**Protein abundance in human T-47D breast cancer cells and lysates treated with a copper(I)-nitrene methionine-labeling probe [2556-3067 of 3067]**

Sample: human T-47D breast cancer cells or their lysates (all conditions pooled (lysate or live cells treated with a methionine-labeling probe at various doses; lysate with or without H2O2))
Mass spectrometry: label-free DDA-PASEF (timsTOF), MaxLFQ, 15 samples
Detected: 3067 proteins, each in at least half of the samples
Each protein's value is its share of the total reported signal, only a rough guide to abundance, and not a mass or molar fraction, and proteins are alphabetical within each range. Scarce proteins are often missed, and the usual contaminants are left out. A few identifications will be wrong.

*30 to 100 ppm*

| symbol | name |
| --- | --- |
| AAGAB | Alpha- and gamma-adaptin-binding protein p34 |
| AAR2 | Protein AAR2 homolog |
| AASDHPPT | L-aminoadipate-semialdehyde dehydrogenase-phosphopantetheinyl transferase |
| AASS | Alpha-aminoadipic semialdehyde synthase, mitochondrial |
| ABHD16A | Phosphatidylserine lipase ABHD16A |
| ACAD10 | Acyl-CoA dehydrogenase family member 10 |
| ACAP2 | Arf-GAP with coiled-coil, ANK repeat and PH domain-containing protein 2 |
| ACBD5 | Acyl-CoA-binding domain-containing protein 5 |
| ACSF2 | Medium-chain acyl-CoA ligase ACSF2, mitochondrial |
| ACSS1 | Acetyl-coenzyme A synthetase 2-like, mitochondrial |
| ACTR10 | Actin-related protein 10 |
| ACTR1B | Beta-centractin |
| ADNP | Activity-dependent neuroprotector homeobox protein |
| AGA | N(4)-(beta-N-acetylglucosaminyl)-L-asparaginase |
| AGL | Glycogen debranching enzyme |
| AGPS | Alkyldihydroxyacetonephosphate synthase, peroxisomal |
| AK6 | Adenylate kinase isoenzyme 6 |
| AKAP1 | A-kinase anchor protein 1, mitochondrial |
| ALG2 | Alpha-1,3/1,6-mannosyltransferase ALG2 |
| AMPD2 | AMP deaminase 2 |
| ANK3 | Ankyrin-3 |
| ANKFY1 | Rabankyrin-5 |
| ARFGAP3 | ADP-ribosylation factor GTPase-activating protein 3 |
| ARFGEF3 | Brefeldin A-inhibited guanine nucleotide-exchange protein 3 |
| ARHGAP17 | Rho GTPase-activating protein 17 |
| ARL6IP4 | ADP-ribosylation factor-like protein 6-interacting protein 4 |
| ARPC1B | Actin-related protein 2/3 complex subunit 1B |
| ARRB1 | Beta-arrestin-1 |
| ASH2L | Set1/Ash2 histone methyltransferase complex subunit ASH2 |
| ATP2C1 | Calcium-transporting ATPase type 2C member 1 |
| ATP5IF1 | ATPase inhibitor, mitochondrial |
| ATP6V0A2 | V-type proton ATPase 116 kDa subunit a 2 |
| ATXN2 | Ataxin-2 |
| AURKB | Aurora kinase B |
| B4GAT1 | Beta-1,4-glucuronyltransferase 1 |
| BAIAP2L1 | BAR/IMD domain-containing adapter protein 2-like 1 |
| BID | BH3-interacting domain death agonist |
| BMS1 | Ribosome biogenesis protein BMS1 homolog |
| BOP1 | Ribosome biogenesis protein BOP1 |
| BPHL | Serine hydrolase BPHL |
| BUD31 | Protein BUD31 homolog |
| C8orf82 | UPF0598 protein C8orf82 |
| CAMK2D | Calcium/calmodulin-dependent protein kinase type II subunit delta |
| CC2D1A | Coiled-coil and C2 domain-containing protein 1A |
| CCDC86 | Coiled-coil domain-containing protein 86 |
| CCDC90B | Coiled-coil domain-containing protein 90B, mitochondrial |
| CCZ1B | Vacuolar fusion protein CCZ1 homolog B |
| CDC27 | Cell division cycle protein 27 homolog |
| CDC42EP4 | Cdc42 effector protein 4 |
| CDCP1 | CUB domain-containing protein 1 |
| CDK12 | Cyclin-dependent kinase 12 |
| CDKN2AIPNL | CDKN2AIP N-terminal-like protein |
| CENPF | Centromere protein F |
| CHDH | Choline dehydrogenase, mitochondrial |
| CHID1 | Chitinase domain-containing protein 1 |
| CHMP4A | Charged multivesicular body protein 4a |
| CIT | Citron Rho-interacting kinase |
| CLCC1 | Chloride channel CLIC-like protein 1 |
| CMTR1 | Cap-specific mRNA (nucleoside-2'-O-)-methyltransferase 1 |
| COG2 | Conserved oligomeric Golgi complex subunit 2 |
| COG5 | Conserved oligomeric Golgi complex subunit 5 |
| COG7 | Conserved oligomeric Golgi complex subunit 7 |
| COG8 | Conserved oligomeric Golgi complex subunit 8 |
| COMTD1 | Catechol O-methyltransferase domain-containing protein 1 |
| COQ8A | Atypical kinase COQ8A, mitochondrial |
| COQ9 | Ubiquinone biosynthesis protein COQ9, mitochondrial |
| CPQ | Carboxypeptidase Q |
| CPVL | Probable serine carboxypeptidase CPVL |
| CTH | Cystathionine gamma-lyase |
| CYP20A1 | Cytochrome P450 20A1 |
| DAAM1 | Disheveled-associated activator of morphogenesis 1 |
| DCUN1D5 | DCN1-like protein 5 |
| DDX31 | ATP-dependent DNA helicase DDX31 |
| DDX41 | Probable ATP-dependent RNA helicase DDX41 |
| DDX54 | ATP-dependent RNA helicase DDX54 |
| DECR2 | Peroxisomal 2,4-dienoyl-CoA reductase [(3E)-enoyl-CoA-producing] |
| DENND10P1 | Putative DENN domain-containing protein 10 B |
| DHCR24 | Delta(24)-sterol reductase |
| DHX36 | ATP-dependent DNA/RNA helicase DHX36 |
| DIDO1 | Death-inducer obliterator 1 |
| DIP2B | Disco-interacting protein 2 homolog B |
| DLG3 | Disks large homolog 3 |
| DNAJC11 | DnaJ homolog subfamily C member 11 |
| DNAJC5 | DnaJ homolog subfamily C member 5 |
| DRAP1 | Dr1-associated corepressor |
| EBNA1BP2 | Probable rRNA-processing protein EBP2 |
| EED | Polycomb protein EED |
| EIF2D | Eukaryotic translation initiation factor 2D |
| EIF4E2 | Eukaryotic translation initiation factor 4E type 2 |
| EIPR1 | EARP and GARP complex-interacting protein 1 |
| ELMOD2 | ELMO domain-containing protein 2 |
| EPB41 | Protein 4.1 |
| EPB41L1 | Band 4.1-like protein 1 |
| EPB41L2 | Band 4.1-like protein 2 |
| EPHB3 | Ephrin type-B receptor 3 |
| EPN1 | Epsin-1 |
| ERAL1 | GTPase Era, mitochondrial |
| ERBIN | Erbin |
| ERGIC3 | Endoplasmic reticulum-Golgi intermediate compartment protein 3 |
| EXOC2 | Exocyst complex component 2 |
| EXOSC2 | Exosome complex component RRP4 |
| EXOSC6 | Exosome complex component MTR3 |
| FAM107B | Protein FAM107B |
| FAM91A1 | Protein FAM91A1 |
| FANCD2 | Fanconi anemia group D2 protein |
| FASTKD2 | FAST kinase domain-containing protein 2, mitochondrial |
| FBXO2 | F-box only protein 2 |
| FERMT2 | Fermitin family homolog 2 |
| FKBP9 | Peptidyl-prolyl cis-trans isomerase FKBP9 |
| FLAD1 | FAD synthase |
| FLOT2 | Flotillin-2 |
| FTO | Alpha-ketoglutarate-dependent dioxygenase FTO |
| FUNDC2 | FUN14 domain-containing protein 2 |
| GBE1 | 1,4-alpha-glucan-branching enzyme |
| GCAT | 2-amino-3-ketobutyrate coenzyme A ligase, mitochondrial |
| GCLM | Glutamate--cysteine ligase regulatory subunit |
| GDAP2 | Ganglioside-induced differentiation-associated protein 2 |
| GDPD1 | Lysophospholipase D GDPD1 |
| GGA1 | ADP-ribosylation factor-binding protein GGA1 |
| GGCX | Vitamin K-dependent gamma-carboxylase |
| GINS3 | DNA replication complex GINS protein PSF3 |
| GLTP | Glycolipid transfer protein |
| GLYR1 | Cytokine-like nuclear factor N-PAC |
| GNL1 | Guanine nucleotide-binding protein-like 1 |
| GOSR2 | Golgi SNAP receptor complex member 2 |
| GPX4 | Phospholipid hydroperoxide glutathione peroxidase GPX4 |
| GTF3C1 | General transcription factor 3C polypeptide 1 |
| GTF3C3 | General transcription factor 3C polypeptide 3 |
| GTF3C5 | General transcription factor 3C polypeptide 5 |
| GTPBP1 | GTP-binding protein 1 |
| GTPBP10 | GTP-binding protein 10 |
| HACL1 | 2-hydroxyacyl-CoA lyase 1 |
| HAX1 | HCLS1-associated protein X-1 |
| HDAC2 | Histone deacetylase 2 |
| HDDC3 | Guanosine-3',5'-bis(diphosphate) 3'-pyrophosphohydrolase MESH1 |
| HECTD1 | E3 ubiquitin-protein ligase HECTD1 |
| HMCES | Abasic site processing protein HMCES |
| HTT | Huntingtin |
| IGBP1 | Immunoglobulin-binding protein 1 |
| IKBKG | NF-kappa-B essential modulator |
| INTS3 | Integrator complex subunit 3 |
| INTS7 | Integrator complex subunit 7 |
| IPO11 | Importin-11 |
| IQGAP2 | Ras GTPase-activating-like protein IQGAP2 |
| IRGQ | Immunity-related GTPase family Q protein |
| ISY1 | Pre-mRNA-splicing factor ISY1 homolog |
| ITGAV | Integrin alpha-V |
| KDM3B | Lysine-specific demethylase 3B |
| KIF21A | Kinesin-like protein KIF21A |
| KIFC1 | Kinesin-like protein KIFC1 |
| KNTC1 | Kinetochore-associated protein 1 |
| LAMB1 | Laminin subunit beta-1 |
| LPP | Lipoma-preferred partner |
| LRRC40 | Leucine-rich repeat-containing protein 40 |
| LRRC57 | Leucine-rich repeat-containing protein 57 |
| LYRM4 | LYR motif-containing protein 4 |
| MAP2K2 | Dual specificity mitogen-activated protein kinase kinase 2 |
| MARK2 | Serine/threonine-protein kinase MARK2 |
| MBD3 | Methyl-CpG-binding domain protein 3 |
| MCAT | Malonyl-CoA-acyl carrier protein transacylase, mitochondrial |
| MCMBP | Mini-chromosome maintenance complex-binding protein |
| MCU | Calcium uniporter protein, mitochondrial |
| MECP2 | Methyl-CpG-binding protein 2 |
| METAP1 | Methionine aminopeptidase 1 |
| METTL3 | N(6)-adenosine-methyltransferase catalytic subunit METTL3 |
| MFN2 | Mitofusin-2 |
| MFSD10 | Major facilitator superfamily domain-containing protein 10 |
| MGAT2 | Alpha-1,6-mannosyl-glycoprotein 2-beta-N-acetylglucosaminyltransferase |
| MINPP1 | Multiple inositol polyphosphate phosphatase 1 |
| MMS19 | MMS19 nucleotide excision repair protein homolog |
| MOCS3 | Adenylyltransferase and sulfurtransferase MOCS3 |
| MON2 | Protein MON2 homolog |
| MPHOSPH10 | U3 small nucleolar ribonucleoprotein protein MPP10 |
| MRPL10 | Large ribosomal subunit protein uL10m |
| MRPL58 | Large ribosomal subunit protein mL62 |
| MRPS21 | Small ribosomal subunit protein bS21m |
| MRPS6 | Small ribosomal subunit protein bS6m |
| MTA1 | Metastasis-associated protein MTA1 |
| MTA3 | Metastasis-associated protein MTA3 |
| MTIF2 | Translation initiation factor IF-2, mitochondrial |
| MTOR | Serine/threonine-protein kinase mTOR |
| MTX3 | Metaxin-3 |
| MVD | Diphosphomevalonate decarboxylase |
| MYO1B | Unconventional myosin-Ib |
| NBAS | NBAS subunit of NRZ tethering complex |
| NBN | Nibrin |
| NCOA5 | Nuclear receptor coactivator 5 |
| NEDD4L | E3 ubiquitin-protein ligase NEDD4-like |
| NIFK | MKI67 FHA domain-interacting nucleolar phosphoprotein |
| NLE1 | Notchless protein homolog 1 |
| NLRX1 | NLR family member X1 |
| NOL6 | Nucleolar protein 6 |
| NRDC | Nardilysin |
| NT5C2 | Cytosolic purine 5'-nucleotidase |
| NT5DC2 | 5'-nucleotidase domain-containing protein 2 |
| NT5DC3 | 5'-nucleotidase domain-containing protein 3 |
| NUDT1 | Oxidized purine nucleoside triphosphate hydrolase |
| NUDT2 | Bis(5'-nucleosyl)-tetraphosphatase [asymmetrical] |
| NUDT9 | ADP-ribose pyrophosphatase, mitochondrial |
| NUP188 | Nucleoporin NUP188 |
| NUP58 | Nucleoporin p58/p45 |
| NVL | Nuclear valosin-containing protein-like |
| OCRL | Inositol polyphosphate 5-phosphatase OCRL |
| ODR4 | Protein odr-4 homolog |
| OSBPL11 | Oxysterol-binding protein-related protein 11 |
| PALLD | Palladin |
| PALS1 | Protein PALS1 |
| PARL | Presenilin-associated rhomboid-like protein, mitochondrial |
| PBRM1 | Protein polybromo-1 |
| PDCD11 | Protein RRP5 homolog |
| PDK1 | [Pyruvate dehydrogenase (acetyl-transferring)] kinase isozyme 1, mitochondrial |
| PDK3 | [Pyruvate dehydrogenase (acetyl-transferring)] kinase isozyme 3, mitochondrial |
| PES1 | Pescadillo homolog |
| PEX11B | Peroxisomal membrane protein 11B |
| PEX19 | Peroxisomal biogenesis factor 19 |
| PFKFB2 | 6-phosphofructo-2-kinase/fructose-2,6-bisphosphatase 2 |
| PHYH | Phytanoyl-CoA dioxygenase, peroxisomal |
| PIH1D1 | PIH1 domain-containing protein 1 |
| PLCB3 | 1-phosphatidylinositol 4,5-bisphosphate phosphodiesterase beta-3 |
| PNPLA6 | Patatin-like phospholipase domain-containing protein 6 |
| POLA1 | DNA polymerase alpha catalytic subunit |
| POLD2 | DNA polymerase delta subunit 2 |
| POLR2C | DNA-directed RNA polymerase II subunit RPB3 |
| POU2F1 | POU domain, class 2, transcription factor 1 |
| PPFIA1 | Liprin-alpha-1 |
| PPOX | Protoporphyrinogen oxidase |
| PPP1R10 | Serine/threonine-protein phosphatase 1 regulatory subunit 10 |
| PPP1R2 | Protein phosphatase inhibitor 2 |
| PPP1R9B | Neurabin-2 |
| PPP2R5E | Serine/threonine-protein phosphatase 2A 56 kDa regulatory subunit epsilon isoform |
| PPP3R1 | Calcineurin subunit B type 1 |
| PPP6C | Serine/threonine-protein phosphatase 6 catalytic subunit |
| PRIM1 | DNA primase small subunit |
| PRKCD | Protein kinase C delta type |
| PRKCI | Protein kinase C iota type |
| PRPF38A | Pre-mRNA-splicing factor 38A |
| PSME4 | Proteasome activator complex subunit 4 |
| PTP4A2 | Protein tyrosine phosphatase type IVA 2 |
| PYCR3 | Pyrroline-5-carboxylate reductase 3 |
| QKI | KH domain-containing RNA-binding protein QKI |
| QSOX2 | Sulfhydryl oxidase 2 |
| RAB22A | Ras-related protein Rab-22A |
| RAB27B | Ras-related protein Rab-27B |
| RAB3A | Ras-related protein Rab-3A |
| RAB6B | Ras-related protein Rab-6B |
| RABGEF1 | Rab5 GDP/GTP exchange factor |
| RABGGTA | Geranylgeranyl transferase type-2 subunit alpha |
| RABL3 | Rab-like protein 3 |
| RACGAP1 | Rac GTPase-activating protein 1 |
| RAI14 | Ankycorbin |
| RANBP9 | Ran-binding protein 9 |
| RAVER1 | Ribonucleoprotein PTB-binding 1 |
| RBM26 | RNA-binding protein 26 |
| RDH13 | Retinol dehydrogenase 13 |
| RFC3 | Replication factor C subunit 3 |
| RIF1 | Telomere-associated protein RIF1 |
| RIMOC1 | RAB7A-interacting MON1-CCZ1 complex subunit 1 |
| RNF20 | E3 ubiquitin-protein ligase BRE1A |
| RNF213 | E3 ubiquitin-protein ligase RNF213 |
| RPE | Ribulose-phosphate 3-epimerase |
| RPL7L1 | Ribosomal protein uL30-like |
| RPRD2 | Regulation of nuclear pre-mRNA domain-containing protein 2 |
| RRAS2 | Ras-related protein R-Ras2 |
| RTCA | RNA 3'-terminal phosphate cyclase |
| RUSF1 | RUS family member 1 |
| SBNO1 | Protein strawberry notch homolog 1 |
| SDAD1 | Protein SDA1 homolog |
| SEC24B | Protein transport protein Sec24B |
| SEC24D | Protein transport protein Sec24D |
| SELENOF | Selenoprotein F |
| SENP3 | Sentrin-specific protease 3 |
| SEPTIN10 | Septin-10 |
| SEPTIN5 | Septin-5 |
| SERPINB1 | Leukocyte elastase inhibitor |
| SFXN4 | Sideroflexin-4 |
| SHPK | Sedoheptulokinase |
| SIL1 | Nucleotide exchange factor SIL1 |
| SIRT5 | NAD-dependent protein deacylase sirtuin-5, mitochondrial |
| SKIC2 | Superkiller complex protein 2 |
| SLC25A19 | Mitochondrial thiamine pyrophosphate carrier |
| SLC44A1 | Choline transporter-like protein 1 |
| SLC4A1AP | Kanadaptin |
| SMG1 | Serine/threonine-protein kinase SMG1 |
| SMN1 | Survival motor neuron protein |
| SMNDC1 | Survival of motor neuron-related-splicing factor 30 |
| SMPD4 | Sphingomyelin phosphodiesterase 4 |
| SMPDL3B | Acid sphingomyelinase-like phosphodiesterase 3b |
| SNTB2 | Beta-2-syntrophin |
| SNX4 | Sorting nexin-4 |
| SPAG7 | Sperm-associated antigen 7 |
| SPG21 | Maspardin |
| SQLE | Squalene monooxygenase |
| SRC | Proto-oncogene tyrosine-protein kinase Src |
| SRPK1 | SRSF protein kinase 1 |
| SRXN1 | Sulfiredoxin-1 |
| SUN1 | SUN domain-containing protein 1 |
| TBC1D23 | TBC1 domain family member 23 |
| TBC1D5 | TBC1 domain family member 5 |
| TBC1D9B | TBC1 domain family member 9B |
| TBCD | Tubulin-specific chaperone D |
| TBK1 | Serine/threonine-protein kinase TBK1 |
| TBL3 | Transducin beta-like protein 3 |
| TDRKH | Tudor and KH domain-containing protein |
| TEFM | Transcription elongation factor, mitochondrial |
| TEX264 | Testis-expressed protein 264 |
| TFCP2 | Alpha-globin transcription factor CP2 |
| THOC5 | THO complex subunit 5 |
| THOC6 | THO complex subunit 6 |
| TIMMDC1 | Complex I assembly factor TIMMDC1, mitochondrial |
| TM9SF1 | Transmembrane 9 superfamily member 1 |
| TMA16 | Translation machinery-associated protein 16 |
| TMEM106B | Transmembrane protein 106B |
| TMX4 | Thioredoxin-related transmembrane protein 4 |
| TOM1L1 | TOM1-like protein 1 |
| TOR1AIP2 | Torsin-1A-interacting protein 2 |
| TRIM33 | E3 ubiquitin-protein ligase TRIM33 |
| TRIP12 | E3 ubiquitin-protein ligase TRIP12 |
| TRMT1 | tRNA (guanine(26)-N(2))-dimethyltransferase |
| TRMT6 | tRNA (adenine(58)-N(1))-methyltransferase non-catalytic subunit TRM6 |
| TRMT61A | tRNA (adenine(58)-N(1))-methyltransferase catalytic subunit TRMT61A |
| TRPM4 | Transient receptor potential cation channel subfamily M member 4 |
| UBAC2 | Ubiquitin-associated domain-containing protein 2 |
| UBE2G1 | Ubiquitin-conjugating enzyme E2 G1 |
| UBE2Q1 | Ubiquitin-conjugating enzyme E2 Q1 |
| UBLCP1 | Ubiquitin-like domain-containing CTD phosphatase 1 |
| UBR5 | E3 ubiquitin-protein ligase UBR5 |
| UQCC1 | Ubiquinol-cytochrome c reductase complex assembly factor 1 |
| UQCRQ | Cytochrome b-c1 complex subunit 8 |
| USP47 | Ubiquitin carboxyl-terminal hydrolase 47 |
| UTP4 | U3 small nucleolar RNA-associated protein 4 homolog |
| VIRMA | Protein virilizer homolog |
| VMP1 | Vacuole membrane protein 1 |
| VPS11 | Vacuolar protein sorting-associated protein 11 homolog |
| VPS33A | Vacuolar protein sorting-associated protein 33A |
| WAPL | Wings apart-like protein homolog |
| WASF2 | Actin-binding protein WASF2 |
| WASHC4 | WASH complex subunit 4 |
| WDFY1 | WD repeat and FYVE domain-containing protein 1 |
| WDR12 | Ribosome biogenesis protein WDR12 |
| WDR4 | tRNA (guanine-N(7)-)-methyltransferase non-catalytic subunit WDR4 |
| XRCC1 | DNA repair protein XRCC1 |
| XRCC4 | DNA repair protein XRCC4 |
| YIPF6 | Protein YIPF6 |
| ZC3H11A | Zinc finger CCCH domain-containing protein 11A |
| ZC3HC1 | Zinc finger C3HC-type protein 1 |
| ZFPL1 | Zinc finger protein-like 1 |
| ZNF622 | Cytoplasmic 60S subunit biogenesis factor ZNF622 |
| ZRANB2 | Zinc finger Ran-binding domain-containing protein 2 |

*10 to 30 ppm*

| gene | name |
| --- | --- |
| AATF | Protein AATF |
| ABCB10 | ATP-binding cassette sub-family B member 10, mitochondrial |
| ACSF3 | Malonate--CoA ligase ACSF3, mitochondrial |
| ADA | Adenosine deaminase |
| AKAP8 | A-kinase anchor protein 8 |
| ALG9 | Alpha-1,2-mannosyltransferase ALG9 |
| ANAPC7 | Anaphase-promoting complex subunit 7 |
| ANKZF1 | tRNA endonuclease ANKZF1 |
| APIP | Methylthioribulose-1-phosphate dehydratase |
| ARID1A | AT-rich interactive domain-containing protein 1A |
| ARIH1 | E3 ubiquitin-protein ligase ARIH1 |
| ARMC8 | Armadillo repeat-containing protein 8 |
| ASCC3 | Activating signal cointegrator 1 complex subunit 3 |
| ATG7 | Ubiquitin-like modifier-activating enzyme ATG7 |
| ATP11C | Phospholipid-transporting ATPase IG |
| AVL9 | Late secretory pathway protein AVL9 homolog |
| BAZ1A | Bromodomain adjacent to zinc finger domain protein 1A |
| BCKDHB | 2-oxoisovalerate dehydrogenase subunit beta, mitochondrial |
| BIRC6 | Dual E2 ubiquitin-conjugating enzyme/E3 ubiquitin-protein ligase BIRC6 |
| BRCC3 | Lys-63-specific deubiquitinase BRCC36 |
| CASP3 | Caspase-3 |
| CBR4 | 3-oxoacyl-[acyl-carrier-protein] reductase |
| CD276 | CD276 antigen |
| CDC23 | Cell division cycle protein 23 homolog |
| CDC40 | Pre-mRNA-processing factor 17 |
| CDK11B | Cyclin-dependent kinase 11B |
| CERT1 | Ceramide transfer protein |
| CHAF1B | Chromatin assembly factor 1 subunit B |
| CNNM4 | Metal transporter CNNM4 |
| CNOT10 | CCR4-NOT transcription complex subunit 10 |
| COMMD4 | COMM domain-containing protein 4 |
| CRTAP | Cartilage-associated protein |
| CTSC | Dipeptidyl peptidase 1 |
| CUX1 | Protein CASP |
| DCAF1 | DDB1- and CUL4-associated factor 1 |
| DCP1A | mRNA-decapping enzyme 1A |
| DDX47 | Probable ATP-dependent RNA helicase DDX47 |
| DHPS | Deoxyhypusine synthase |
| DHX29 | ATP-dependent RNA helicase DHX29 |
| DHX38 | Pre-mRNA-splicing factor ATP-dependent RNA helicase PRP16 |
| DMAP1 | DNA methyltransferase 1-associated protein 1 |
| DNAJB6 | DnaJ homolog subfamily B member 6 |
| DNAJC2 | DnaJ homolog subfamily C member 2 |
| EXOC3 | Exocyst complex component 3 |
| EXOG | Nuclease EXOG, mitochondrial |
| FASTKD5 | FAST kinase domain-containing protein 5, mitochondrial |
| FDX1 | Adrenodoxin, mitochondrial |
| FNBP4 | Formin-binding protein 4 |
| FYCO1 | FYVE and coiled-coil domain-containing protein 1 |
| GABPA | GA-binding protein alpha chain |
| GATC | Glutamyl-tRNA(Gln) amidotransferase subunit C, mitochondrial |
| GCC2 | GRIP and coiled-coil domain-containing protein 2 |
| GGPS1 | Geranylgeranyl pyrophosphate synthase |
| GGT1 | Glutathione hydrolase 1 proenzyme |
| GHDC | GH3 domain-containing protein |
| GIT1 | ARF GTPase-activating protein GIT1 |
| GNL2 | Nucleolar GTP-binding protein 2 |
| GOLGA1 | Golgin subfamily A member 1 |
| GSE1 | Genetic suppressor element 1 |
| GSK3B | Glycogen synthase kinase-3 beta |
| HIGD1A | HIG1 domain family member 1A, mitochondrial |
| HIP1 | Huntingtin-interacting protein 1 |
| HSD17B7 | 3-keto-steroid reductase/17-beta-hydroxysteroid dehydrogenase 7 |
| ILKAP | Integrin-linked kinase-associated serine/threonine phosphatase 2C |
| INF2 | Inverted formin-2 |
| INPPL1 | Phosphatidylinositol 3,4,5-trisphosphate 5-phosphatase 2 |
| INTS6 | Integrator complex subunit 6 |
| IRF3 | Interferon regulatory factor 3 |
| ITFG1 | T-cell immunomodulatory protein |
| IWS1 | Protein IWS1 homolog |
| KIAA1217 | Sickle tail protein homolog |
| KIAA2013 | Uncharacterized protein KIAA2013 |
| KIF22 | Kinesin-like protein KIF22 |
| KIF4A | Chromosome-associated kinesin KIF4A |
| KLC2 | Kinesin light chain 2 |
| KRI1 | Protein KRI1 homolog |
| LCMT1 | Leucine carboxyl methyltransferase 1 |
| LIG1 | DNA ligase 1 |
| LRRC1 | Leucine-rich repeat-containing protein 1 |
| LRSAM1 | E3 ubiquitin-protein ligase LRSAM1 |
| MAK16 | Protein MAK16 homolog |
| MAP2K4 | Dual specificity mitogen-activated protein kinase kinase 4 |
| MEMO1 | Protein MEMO1 |
| MEPCE | 7SK snRNA methylphosphate capping enzyme |
| METTL1 | tRNA (guanine-N(7)-)-methyltransferase |
| MFAP1 | Microfibrillar-associated protein 1 |
| MICU1 | Calcium uptake protein 1, mitochondrial |
| MKRN2 | E3 ubiquitin-protein ligase makorin-2 |
| MLH1 | DNA mismatch repair protein Mlh1 |
| MPRIP | Myosin phosphatase Rho-interacting protein |
| NCAPD3 | Condensin-2 complex subunit D3 |
| NCBP2 | Nuclear cap-binding protein subunit 2 |
| NFKB1 | Nuclear factor NF-kappa-B p105 subunit |
| NHLRC3 | NHL repeat-containing protein 3 |
| NSUN5 | 28S rRNA (cytosine-C(5))-methyltransferase |
| NT5C | 5'(3')-deoxyribonucleotidase, cytosolic type |
| NTMT1 | N-terminal Xaa-Pro-Lys N-methyltransferase 1 |
| NUDT16L1 | Tudor-interacting repair regulator protein |
| OGFOD1 | Prolyl 3-hydroxylase OGFOD1 |
| OVCA2 | Esterase OVCA2 |
| P3H1 | Prolyl 3-hydroxylase 1 |
| PAK4 | Serine/threonine-protein kinase PAK 4 |
| PALS2 | Protein PALS2 |
| PATJ | InaD-like protein |
| PCID2 | PCI domain-containing protein 2 |
| PCIF1 | mRNA (2'-O-methyladenosine-N(6)-)-methyltransferase |
| PELO | Protein pelota homolog |
| PIK3R1 | Phosphatidylinositol 3-kinase regulatory subunit alpha |
| PKP4 | Plakophilin-4 |
| POLR3A | DNA-directed RNA polymerase III subunit RPC1 |
| POM121C | Nuclear envelope pore membrane protein POM 121C |
| PQBP1 | Polyglutamine-binding protein 1 |
| PRMT3 | Protein arginine N-methyltransferase 3 |
| PTDSS1 | Phosphatidylserine synthase 1 |
| PUM1 | Pumilio homolog 1 |
| PUS7 | Pseudouridylate synthase 7 homolog |
| RAB3GAP1 | Rab3 GTPase-activating protein catalytic subunit |
| RALGAPA1 | Ral GTPase-activating protein subunit alpha-1 |
| RANBP6 | Ran-binding protein 6 |
| RARS2 | Probable arginine--tRNA ligase, mitochondrial |
| RBBP6 | E3 ubiquitin-protein ligase RBBP6 |
| RBM12B | RNA-binding protein 12B |
| RINT1 | RAD50-interacting protein 1 |
| RIPK1 | Receptor-interacting serine/threonine-protein kinase 1 |
| RPP38 | Ribonuclease P protein subunit p38 |
| RPS6KA1 | Ribosomal protein S6 kinase alpha-1 |
| RRM2B | Ribonucleoside-diphosphate reductase subunit M2 B |
| RWDD1 | RWD domain-containing protein 1 |
| SCLY | Selenocysteine lyase |
| SDF2 | Stromal cell-derived factor 2 |
| SLC12A7 | Solute carrier family 12 member 7 |
| SPECC1 | Cytospin-B |
| SRA1 | Steroid receptor RNA activator 1 |
| STRN4 | Striatin-4 |
| SUN2 | SUN domain-containing protein 2 |
| SUZ12 | Polycomb protein SUZ12 |
| TAB1 | TGF-beta-activated kinase 1 and MAP3K7-binding protein 1 |
| TCF25 | Ribosome quality control complex subunit TCF25 |
| TERF2 | Telomeric repeat-binding factor 2 |
| TFB2M | Dimethyladenosine transferase 2, mitochondrial |
| THBS1 | Thrombospondin-1 |
| THOC7 | THO complex subunit 7 |
| TMEM209 | Transmembrane protein 209 |
| TMF1 | TATA element modulatory factor |
| TRMT1L | tRNA (guanine(27)-N(2))-dimethyltransferase |
| TUBGCP2 | Gamma-tubulin complex component 2 |
| TXLNG | Gamma-taxilin |
| UBAP2 | Ubiquitin-associated protein 2 |
| UBXN6 | UBX domain-containing protein 6 |
| USE1 | Vesicle transport protein USE1 |
| USP8 | Ubiquitin carboxyl-terminal hydrolase 8 |
| UTP15 | U3 small nucleolar RNA-associated protein 15 homolog |
| UTP20 | Small subunit processome component 20 homolog |
| VPS26C | Vacuolar protein sorting-associated protein 26C |
| VPS33B | Vacuolar protein sorting-associated protein 33B |
| VPS39 | Vam6/Vps39-like protein |
| VPS51 | Vacuolar protein sorting-associated protein 51 homolog |
| VWA8 | von Willebrand factor A domain-containing protein 8 |
| WDR37 | WD repeat-containing protein 37 |
| WTAP | Pre-mRNA-splicing regulator WTAP |
| YTHDC2 | 3'-5' RNA helicase YTHDC2 |
| ZC3H4 | Zinc finger CCCH domain-containing protein 4 |
| ZNF512 | Zinc finger protein 512 |
| ZYX | Zyxin |